# ERO1A (Endoplasmic reticulum oxidoreductase 1 alpha), Chlorocebus sabaeus [A0A0D9RRA4]

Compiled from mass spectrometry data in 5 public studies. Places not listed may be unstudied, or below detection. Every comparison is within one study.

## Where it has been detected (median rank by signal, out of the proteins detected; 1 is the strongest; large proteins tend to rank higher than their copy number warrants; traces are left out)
  Vero E6 cells (Chlorocebus sabaeus with Severe acute respiratory syndrome coronavirus 2)  #1200 of 4300 (4 studies, 980 to 2400)
  Vero E6 cells  #1700 of 5100 (2 studies, 930 to 2400)
  COS-7 cells  #2900 of 7900 (1 study)